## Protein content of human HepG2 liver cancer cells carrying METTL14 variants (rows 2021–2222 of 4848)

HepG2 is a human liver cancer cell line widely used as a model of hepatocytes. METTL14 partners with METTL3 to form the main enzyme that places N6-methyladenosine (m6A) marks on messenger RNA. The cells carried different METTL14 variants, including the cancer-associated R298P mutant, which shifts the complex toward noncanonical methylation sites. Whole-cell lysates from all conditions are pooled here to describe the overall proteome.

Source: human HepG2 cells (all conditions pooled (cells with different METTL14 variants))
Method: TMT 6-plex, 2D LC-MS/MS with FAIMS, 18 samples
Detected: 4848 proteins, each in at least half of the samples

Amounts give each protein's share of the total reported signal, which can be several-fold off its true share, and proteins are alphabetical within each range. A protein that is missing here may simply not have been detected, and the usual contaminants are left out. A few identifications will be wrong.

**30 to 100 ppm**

AACS
CYP20A1
DPY30
FAM120A
LEO1
MAOB
NDUFS2
PATJ
POLR3A
PUM1
RETSAT
SPATS2L

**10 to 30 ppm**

ABCF3
ACOX2
ACSF3
ACTR1B
ADH4
ADISSP
AGK
AKAP8
AKAP8L
ALG2
ANKHD1
AP1S1
APOH
ARFGAP3
ARHGEF10L
ARL8B
ARMC6
ASCC3
ASH2L
ASRGL1
ATP5MG
ATRIP
BCAT1
BYSL
C14orf119
CAMK1
CAMK2G
CAVIN2
CDC34
CDC5L
CDC73
CDK5
CFI
CKS1B
CLEC16A
COL18A1
COPS8
CORO2A
COX7A2
CPSF6
CTNNA2
CUL1
CUL4A
CUL5
DBR1
DDX20
DDX39A
DGLUCY
DHRS7
DIS3
DLGAP4
DNM2
DSG2
ECE1
EDF1
EEF2K
EHBP1
EPS15
ERBB2
ERLIN1
ERMP1
ESF1
ETHE1
EXOC4
FBL
FLOT1
FUCA1
GAR1
GCHFR
GEMIN4
GGT1/GGT3P/GGT2P
GNE
GOLGA5
GPHN
GRSF1
GTF2F1
H6PD
HAAO
HCFC1
HMOX1
HOOK1
HP1BP3
HS2ST1
ISOC2
JPT1
KANK1
KANK4
KPNA1
LIN7C
LSM3
MAN2B1
ME2
MLEC
MON2
MPI
MRPL27
MRPL38
MRPL40
MRPL9
MRPS18B
MT1X
MTOR
NAA10
NAPG
NARS2
NCBP2
NECTIN2
NEDD4L
NFKB1
NIPSNAP2
NIT1
NOP58
NRBP1
NTMT1
NUDCD3
NUP188
NUP43
NUP62
NUP88
NXN
OSBPL9
OSTF1
PALMD
PARN
PCYT1A
PDCL3
PDSS2
PDXP
PEX19
PHKB
PIP4K2C
PLBD2
PLIN2
POLD1
POLR1C
POLR2A
POLR2E
PPP1CC
PPP4R2
PRPF3
PRPF4
PRRC2C
PSMB9
PTGES2
QTRT1
QTRT2
RAB43
RAD50
RECQL5
RIOK1
RNF31
RPAP3
RUFY1
S100A11
SAFB
SCAMP2
SCD
SF3A2
SLC12A4
SLC30A1
SMC1A
SMC4
SMU1
SNX4
SOX9
SQOR
SRRM1
STRIP1
STRN
STT3B
TAB1
TBC1D15
TBCC
TFB1M
THOC3
TIAL1
TIMM13
TIPRL
TMEM214
TNPO2
TYMS
UBA5
UBE2C
UBLCP1
UGT2A3
VASP
VPS13C
WDHD1
YAP1
ZC3H6